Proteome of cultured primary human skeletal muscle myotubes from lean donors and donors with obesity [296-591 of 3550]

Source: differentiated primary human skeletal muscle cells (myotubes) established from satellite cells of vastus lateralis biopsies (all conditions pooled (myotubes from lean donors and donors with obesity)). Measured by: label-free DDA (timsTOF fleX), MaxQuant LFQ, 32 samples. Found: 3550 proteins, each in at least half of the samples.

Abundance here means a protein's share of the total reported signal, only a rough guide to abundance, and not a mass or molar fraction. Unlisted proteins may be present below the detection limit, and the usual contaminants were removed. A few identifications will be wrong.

PDIA4 (Protein disulfide-isomerase A4): 0.069%; SH3BGRL3 (SH3 domain-binding glutamic acid-rich-like protein 3): 0.069%; TXNDC17 (Thioredoxin domain-containing protein 17): 0.069%; ATP2A2 (Sarcoplasmic/endoplasmic reticulum calcium ATPase 2): 0.069%; COPB1 (Coatomer subunit beta): 0.069%; CCT6A (T-complex protein 1 subunit zeta): 0.068%; RRBP1 (Ribosome-binding protein 1): 0.068%; H1-2 (Histone H1.2): 0.068%; RPL35 (Large ribosomal subunit protein uL29): 0.067%; CCT7 (T-complex protein 1 subunit eta): 0.067%; EEF1B2 (Elongation factor 1-beta): 0.066%; ATP6V1A (V-type proton ATPase catalytic subunit A): 0.066%.
RPS14 (Small ribosomal subunit protein uS11): 0.065%; RPL37A (Large ribosomal subunit protein eL43): 0.065%; APRT (Adenine phosphoribosyltransferase): 0.065%; FHL1 (Four and a half LIM domains protein 1): 0.065%; ADD1 (Alpha-adducin): 0.065%; DES (Desmin): 0.064%; PPP6R1 (Serine/threonine-protein phosphatase 6 regulatory subunit 1): 0.064%, detected in 31 of 32; SLC4A3 (Anion exchange protein 3): 0.064%, detected in 28 of 32; HEXB (Beta-hexosaminidase subunit beta): 0.064%; COL6A3 (Collagen alpha-3(VI) chain): 0.064%; MACROH2A1 (Core histone macro-H2A.1): 0.064%; CAND1 (Cullin-associated NEDD8-dissociated protein 1): 0.064%.
FLNB (Filamin-B): 0.063%; EIF2S3/EIF2S3B (Eukaryotic translation initiation factor 2 subunit 3): 0.063%; AKR1A1 (Aldo-keto reductase family 1 member A1): 0.063%; ENO2 (Gamma-enolase): 0.063%; HNRNPC/HNRNPCL4/HNRNPCL1/… (Heterogeneous nuclear ribonucleoproteins C1/C2): 0.063%; MYADM (Myeloid-associated differentiation marker): 0.063%; CCT4 (T-complex protein 1 subunit delta): 0.063%; RPS6 (Small ribosomal subunit protein eS6): 0.063%; RPL17 (Large ribosomal subunit protein uL22): 0.062%; LIMA1 (LIM domain and actin-binding protein 1): 0.062%; PGRMC2 (Membrane-associated progesterone receptor component 2): 0.062%; EIF2B3 (Translation initiation factor eIF2B subunit gamma): 0.062%.
TXNDC5 (Thioredoxin domain-containing protein 5): 0.062%; GPNMB (Transmembrane glycoprotein NMB): 0.062%; HNRNPA1/HNRNPA1L2 (Heterogeneous nuclear ribonucleoprotein A1): 0.061%; ANXA4 (Annexin A4): 0.061%; MYO1B (Unconventional myosin-Ib): 0.061%; OPA1 (Dynamin-like GTPase OPA1, mitochondrial): 0.061%; CTSL (Procathepsin L): 0.061%; HNRNPA2B1 (Heterogeneous nuclear ribonucleoproteins A2/B1): 0.061%; DDAH2 (Putative hydrolase DDAH2): 0.06%; COL1A2 (Collagen alpha-2(I) chain): 0.06%; PRPS1 (Ribose-phosphate pyrophosphokinase 1): 0.06%; DCTN2 (Dynactin subunit 2): 0.06%.
SYNCRIP (Heterogeneous nuclear ribonucleoprotein Q): 0.059%; PLPP3 (Phospholipid phosphatase 3): 0.059%; H2AX/H2AC1 (Histone H2AX): 0.059%; SLC1A5 (Neutral amino acid transporter B(0)): 0.059%; CCT2 (T-complex protein 1 subunit beta): 0.059%; MYOF (Myoferlin): 0.059%; KIF5B (Kinesin-1 heavy chain): 0.059%; SUCLG1 (Succinate--CoA ligase [ADP/GDP-forming] subunit alpha, mitochondrial): 0.059%; SEC23A (Protein transport protein Sec23A): 0.059%; DBN1 (Drebrin): 0.059%; PSMA7 (Proteasome subunit alpha type-7): 0.058%; UQCRC2 (Cytochrome b-c1 complex subunit 2, mitochondrial): 0.058%.
ATP1A1 (Sodium/potassium-transporting ATPase subunit alpha-1): 0.058%; DYNC1H1 (Cytoplasmic dynein 1 heavy chain 1): 0.058%; P4HA1 (Prolyl 4-hydroxylase subunit alpha-1): 0.058%; RHOA (Transforming protein RhoA): 0.058%; RAB7A (Ras-related protein Rab-7a): 0.058%; SURF4 (Surfeit locus protein 4): 0.058%; RPL32 (Large ribosomal subunit protein eL32): 0.058%; RPS18 (Small ribosomal subunit protein uS13): 0.058%; PABPC1/PABPC3 (Polyadenylate-binding protein 1): 0.058%; MYL12A/MYL12B (Myosin regulatory light chain 12A): 0.057%; PCYOX1 (Prenylcysteine oxidase 1): 0.057%; RPS23 (Small ribosomal subunit protein uS12): 0.057%.
TOMM22 (Mitochondrial import receptor subunit TOM22 homolog): 0.057%; IPO5 (Importin-5): 0.057%; RPL21 (Large ribosomal subunit protein eL21): 0.057%; HNRNPF (Heterogeneous nuclear ribonucleoprotein F): 0.056%; CCT5 (T-complex protein 1 subunit epsilon): 0.056%; PICALM (Phosphatidylinositol-binding clathrin assembly protein): 0.056%; RPS2 (Small ribosomal subunit protein uS5): 0.056%; CCT3 (T-complex protein 1 subunit gamma): 0.056%; SAR1A (Small COPII coat GTPase SAR1A): 0.056%; VAMP3 (Vesicle-associated membrane protein 3): 0.056%; PSMA3 (Proteasome subunit alpha type-3): 0.055%; GBE1 (1,4-alpha-glucan-branching enzyme): 0.055%.
SCAMP3 (Secretory carrier-associated membrane protein 3): 0.055%; AKAP12 (A-kinase anchor protein 12): 0.055%; PEX5 (Peroxisomal targeting signal 1 receptor): 0.055%, detected in 31 of 32; FKBP10 (Peptidyl-prolyl cis-trans isomerase FKBP10): 0.055%; RAC1/RAC3 (Ras-related C3 botulinum toxin substrate 1): 0.055%; CLIC4 (Chloride intracellular channel protein 4): 0.055%; PFN2 (Profilin-2): 0.055%; ACTR1A (Alpha-centractin): 0.054%; NPC2 (NPC intracellular cholesterol transporter 2): 0.054%; RPL13A (Large ribosomal subunit protein uL13): 0.054%; MAPRE1 (Microtubule-associated protein RP/EB family member 1): 0.054%; CAPZB (F-actin-capping protein subunit beta): 0.054%.
FERMT2 (Fermitin family homolog 2): 0.054%; RPS15A (Small ribosomal subunit protein uS8): 0.054%; LASP1 (LIM and SH3 domain protein 1): 0.054%; LAMC1 (Laminin subunit gamma-1): 0.054%; HADHB (Trifunctional enzyme subunit beta, mitochondrial): 0.053%; PHB2 (Prohibitin-2): 0.053%; AP2B1 (AP-2 complex subunit beta): 0.053%; TPD52L2 (Tumor protein D54): 0.053%; COPA (Coatomer subunit alpha): 0.053%; CAPN2 (Calpain-2 catalytic subunit): 0.053%; ZYX (Zyxin): 0.053%; CSTB (Cystatin-B): 0.053%.
USP5 (Ubiquitin carboxyl-terminal hydrolase 5): 0.053%; GLUD1/GLUD2 (Glutamate dehydrogenase 1, mitochondrial): 0.053%; TUFM (Elongation factor Tu, mitochondrial): 0.053%; TAX1BP3 (Tax1-binding protein 3): 0.052%; RPS17 (Small ribosomal subunit protein eS17): 0.052%; SUMO2 (Small ubiquitin-related modifier 2): 0.052%, detected in 31 of 32; FSCN1 (Fascin): 0.052%; RPL24 (Large ribosomal subunit protein eL24): 0.052%; CS (Citrate synthase, mitochondrial): 0.052%; GLB1 (Beta-galactosidase): 0.052%; ETFB (Electron transfer flavoprotein subunit beta): 0.052%; HSD17B4 (Peroxisomal multifunctional enzyme type 2): 0.052%.
FSTL1 (Follistatin-related protein 1): 0.051%; TAGLN (Transgelin): 0.051%; RPL13 (Large ribosomal subunit protein eL13): 0.051%; MT-CO2 (Cytochrome c oxidase subunit 2): 0.051%; IDH1 (Isocitrate dehydrogenase [NADP] cytoplasmic): 0.051%; CALU (Calumenin): 0.051%; MGST3 (Glutathione S-transferase 3, mitochondrial): 0.051%; RPS9 (Small ribosomal subunit protein uS4): 0.051%; PSMA1 (Proteasome subunit alpha type-1): 0.05%; HLA-A (HLA class I histocompatibility antigen, A alpha chain): 0.05%; PSMA5 (Proteasome subunit alpha type-5): 0.05%; RPS24 (Small ribosomal subunit protein eS24): 0.05%.
NSF (Vesicle-fusing ATPase): 0.05%; VKORC1 (Vitamin K epoxide reductase complex subunit 1): 0.05%; PSMA6 (Proteasome subunit alpha type-6): 0.05%; PHGDH (D-3-phosphoglycerate dehydrogenase): 0.05%; ARPC1B (Actin-related protein 2/3 complex subunit 1B): 0.05%; RPS28 (Small ribosomal subunit protein eS28): 0.05%; ERH (Enhancer of rudimentary homolog): 0.05%; GSTK1 (Glutathione S-transferase kappa 1): 0.049%; FN1 (Fibronectin): 0.049%; RPL27 (Large ribosomal subunit protein eL27): 0.049%; TPM3 (Tropomyosin alpha-3 chain): 0.049%; ATP2B4 (Plasma membrane calcium-transporting ATPase 4): 0.049%.
RPL3 (Large ribosomal subunit protein uL3): 0.048%; ATP5MG (ATP synthase F(0) complex subunit g, mitochondrial): 0.048%; ELAC2 (Zinc phosphodiesterase ELAC protein 2): 0.048%; GNS (N-acetylglucosamine-6-sulfatase): 0.048%; HSD17B10 (3-hydroxyacyl-CoA dehydrogenase type-2): 0.048%; CNPY2 (Protein canopy homolog 2): 0.048%; UGP2 (UTP--glucose-1-phosphate uridylyltransferase): 0.048%; PPP2R1A (Serine/threonine-protein phosphatase 2A 65 kDa regulatory subunit A alpha isoform): 0.048%; AKR1C2 (Aldo-keto reductase family 1 member C2): 0.048%; CNN3 (Calponin-3): 0.048%; ILF2 (Interleukin enhancer-binding factor 2): 0.047%; RCN1 (Reticulocalbin-1): 0.047%.
ACTN1 (Alpha-actinin-1): 0.047%; RPS19 (Small ribosomal subunit protein eS19): 0.047%; ACSL3 (Fatty acid CoA ligase Acsl3): 0.047%; IQGAP1 (Ras GTPase-activating-like protein IQGAP1): 0.047%; SPARC (SPARC): 0.047%; VDAC3 (Non-selective voltage-gated ion channel VDAC3): 0.047%; ASPH (Aspartyl/asparaginyl beta-hydroxylase): 0.047%; RPS27 (Small ribosomal subunit protein eS27): 0.046%; AKR1D1 (Aldo-keto reductase family 1 member D1): 0.046%; RAB10 (Ras-related protein Rab-10): 0.046%; VPS26A (Vacuolar protein sorting-associated protein 26A): 0.046%; SEC61A1 (Protein transport protein Sec61 subunit alpha isoform 1): 0.046%.
ACLY (ATP-citrate synthase): 0.046%; CAVIN3 (Caveolae-associated protein 3): 0.046%; RAB2A (Ras-related protein Rab-2A): 0.045%; COPB2 (Coatomer subunit beta'): 0.045%; DYNLL1 (Dynein light chain 1, cytoplasmic): 0.045%; TMED9 (Transmembrane emp24 domain-containing protein 9): 0.045%; PRKCSH (Glucosidase 2 subunit beta): 0.045%; RPL10A (Large ribosomal subunit protein uL1): 0.045%; SEPTIN9 (Septin-9): 0.045%; SCP2 (Sterol carrier protein 2): 0.045%; ALDH9A1 (4-trimethylaminobutyraldehyde dehydrogenase): 0.045%; GMFB (Glia maturation factor beta): 0.045%.
ACTR2 (Actin-related protein 2): 0.045%; SEC13 (Protein SEC13 homolog): 0.045%; SCARB2 (Lysosome membrane protein 2): 0.045%; APMAP (Adipocyte plasma membrane-associated protein): 0.044%; CMPK1 (UMP-CMP kinase): 0.044%; CDC37 (Hsp90 co-chaperone Cdc37): 0.044%; UBE2L3 (Ubiquitin-conjugating enzyme E2 L3): 0.044%; RPL28 (Large ribosomal subunit protein eL28): 0.044%; RPL15 (Large ribosomal subunit protein eL15): 0.044%; ETFA (Electron transfer flavoprotein subunit alpha, mitochondrial): 0.044%; PSMB3 (Proteasome subunit beta type-3): 0.044%; HYOU1 (Hypoxia up-regulated protein 1): 0.044%.
FAU (Ubiquitin-like FUBI-ribosomal protein eS30 fusion protein): 0.043%; PFKP (ATP-dependent 6-phosphofructokinase, platelet type): 0.043%; NDUFB9 (NADH dehydrogenase [ubiquinone] 1 beta subcomplex subunit 9): 0.043%; TRIM28 (Transcription intermediary factor 1-beta): 0.043%; EIF3M (Eukaryotic translation initiation factor 3 subunit M): 0.043%; VARS1 (Valine--tRNA ligase): 0.043%; GAA (Lysosomal alpha-glucosidase): 0.043%; FH (Fumarate hydratase, mitochondrial): 0.043%; ATL3 (Atlastin-3): 0.042%; YBX1 (Y-box-binding protein 1): 0.042%; HSPA4 (Heat shock 70 kDa protein 4): 0.042%; EIF6 (Eukaryotic translation initiation factor 6): 0.042%.
SNX6 (Sorting nexin-6): 0.042%; SDHA (Succinate dehydrogenase [ubiquinone] flavoprotein subunit, mitochondrial): 0.042%; YWHAH (14-3-3 protein eta): 0.042%; ATP5PB (ATP synthase peripheral stalk subunit b, mitochondrial): 0.042%; AP2A1 (AP-2 complex subunit alpha-1): 0.042%; ADGB (Androglobin): 0.042%, detected in 22 of 32; ADIRF (Adipogenesis regulatory factor): 0.042%; LRPPRC (Leucine-rich PPR motif-containing protein, mitochondrial): 0.042%; ANXA11 (Annexin A11): 0.041%; FASN (Fatty acid synthase): 0.041%; MARCKS (Myristoylated alanine-rich C-kinase substrate): 0.041%; PI4K2A (Phosphatidylinositol 4-kinase type 2-alpha): 0.041%.
LXN (Latexin): 0.041%; TARS1 (Threonine--tRNA ligase 1, cytoplasmic): 0.041%; RPL31 (Large ribosomal subunit protein eL31): 0.041%; NEDD8 (Ubiquitin-like protein NEDD8): 0.041%; AK1 (Adenylate kinase isoenzyme 1): 0.041%; UFM1 (Ubiquitin-fold modifier 1): 0.041%; AK2 (Adenylate kinase 2, mitochondrial): 0.041%; RAB5C (Ras-related protein Rab-5C): 0.041%; ARF6 (ADP-ribosylation factor 6): 0.041%; RPL34 (Large ribosomal subunit protein eL34): 0.041%; PSMB2 (Proteasome subunit beta type-2): 0.04%; RARS1 (Arginine--tRNA ligase, cytoplasmic): 0.04%.
PSMD3 (26S proteasome non-ATPase regulatory subunit 3): 0.04%; VPS35 (Vacuolar protein sorting-associated protein 35): 0.04%; C1QBP (Complement component 1 Q subcomponent-binding protein, mitochondrial): 0.04%; IARS1 (Isoleucine--tRNA ligase, cytoplasmic): 0.04%; DLST (Dihydrolipoyllysine-residue succinyltransferase component of 2-oxoglutarate dehydrogenase complex, mitochondrial): 0.04%; ATP6V1B2 (V-type proton ATPase subunit B, brain isoform): 0.04%; EPHX1 (Epoxide hydrolase 1): 0.04%; CTSZ (Cathepsin Z): 0.04%; MRRF (Ribosome-recycling factor, mitochondrial): 0.04%, detected in 30 of 32; PGM1 (Phosphoglucomutase-1): 0.039%; RPL8 (Large ribosomal subunit protein uL2): 0.039%; ANXA7 (Annexin A7): 0.039%.
EPRS1 (Bifunctional glutamate/proline--tRNA ligase): 0.039%; SNX9 (Sorting nexin-9): 0.039%; SARS1 (Serine--tRNA ligase, cytoplasmic): 0.039%; GLO1 (Lactoylglutathione lyase): 0.039%; GOLGA4 (Golgin subfamily A member 4): 0.039%; USO1 (General vesicular transport factor p115): 0.039%; ERP29 (Endoplasmic reticulum resident protein 29): 0.039%; ATP5F1C (ATP synthase F(1) complex subunit gamma, mitochondrial): 0.039%; SEC31A (Protein transport protein Sec31A): 0.039%; PTMA (Prothymosin alpha): 0.039%, detected in 21 of 32; ARF1/ARF3 (ADP-ribosylation factor 1): 0.039%; ARHGAP1 (Rho GTPase-activating protein 1): 0.039%.
PDCD6IP (Programmed cell death 6-interacting protein): 0.039%; QARS1 (Glutamine--tRNA ligase): 0.039%; ATP5MK (ATP synthase F(0) complex subunit k, mitochondrial): 0.039%; STOML2 (Stomatin-like protein 2, mitochondrial): 0.038%; RPS29 (Small ribosomal subunit protein uS14): 0.038%; PAFAH1B1 (Platelet-activating factor acetylhydrolase IB subunit beta): 0.038%; COMT (Catechol O-methyltransferase): 0.038%; COPE (Coatomer subunit epsilon): 0.038%; UGGT1 (UDP-glucose:glycoprotein glucosyltransferase 1): 0.038%; OGDH (2-oxoglutarate dehydrogenase complex component E1): 0.038%; PSMB5 (Proteasome subunit beta type-5): 0.038%; STRAP (Serine-threonine kinase receptor-associated protein): 0.038%.
TOMM70 (Mitochondrial import receptor subunit TOM70): 0.038%; YBX3 (Y-box-binding protein 3): 0.038%; SH3BGRL (Adapter SH3BGRL): 0.038%; DDT/DDTL (D-dopachrome decarboxylase): 0.038%; DDOST (Dolichyl-diphosphooligosaccharide--protein glycosyltransferase 48 kDa subunit): 0.038%; ATP5F1D (ATP synthase F(1) complex subunit delta, mitochondrial): 0.038%; KHDRBS1 (KH domain-containing, RNA-binding, signal transduction-associated protein 1): 0.037%; TMEM43 (Transmembrane protein 43): 0.037%; CDC42EP1 (Cdc42 effector protein 1): 0.037%, detected in 31 of 32; TMEM14C (Transmembrane protein 14C): 0.037%; PSMD5 (26S proteasome non-ATPase regulatory subunit 5): 0.037%; CHD4/CHD5 (Chromodomain-helicase-DNA-binding protein 4): 0.037%.
HINT1 (Adenosine 5'-monophosphoramidase HINT1): 0.037%; ARPC5 (Actin-related protein 2/3 complex subunit 5): 0.037%; SRM (Spermidine synthase): 0.037%; ARPC2 (Actin-related protein 2/3 complex subunit 2): 0.037%; UQCRC1 (Cytochrome b-c1 complex subunit 1, mitochondrial): 0.037%; H2BC21/H2BC3/H2BC17/… (Histone H2B type 2-E): 0.037%; SSR4 (Translocon-associated protein subunit delta): 0.037%; GOT2 (Aspartate aminotransferase, mitochondrial): 0.036%; PSMC4 (26S proteasome regulatory subunit 6B): 0.036%; OAT (Ornithine aminotransferase, mitochondrial): 0.036%; TWF2 (Twinfilin-2): 0.036%; ARL6IP5 (PRA1 family protein 3): 0.036%.
AARS1 (Alanine--tRNA ligase, cytoplasmic): 0.036%; HNRNPL (Heterogeneous nuclear ribonucleoprotein L): 0.036%; PPA1 (Inorganic pyrophosphatase): 0.036%; PROCR (Endothelial protein C receptor): 0.036%; AHNAK2 (Protein AHNAK2): 0.036%; RPS21 (Small ribosomal subunit protein eS21): 0.036%; HK1 (Hexokinase-1): 0.036%; NANS (N-acetylneuraminate-9-phosphate synthase): 0.036%.